== Chlorocebus sabaeus FAST kinase domains 2 (FASTKD2) ==

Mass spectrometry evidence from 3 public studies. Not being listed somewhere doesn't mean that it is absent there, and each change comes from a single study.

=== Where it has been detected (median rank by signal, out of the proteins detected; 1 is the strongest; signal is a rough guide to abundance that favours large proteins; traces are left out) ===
- COS-7 cells  rank 2200 of 7900 (1 study)
- Vero E6 cells  rank 2000 of 5100 (2 studies, 1500 to 2400)
- Vero E6 cells (Chlorocebus sabaeus with Severe acute respiratory syndrome coronavirus 2)  rank 2700 of 5200 (2 studies, 2700 to 2800)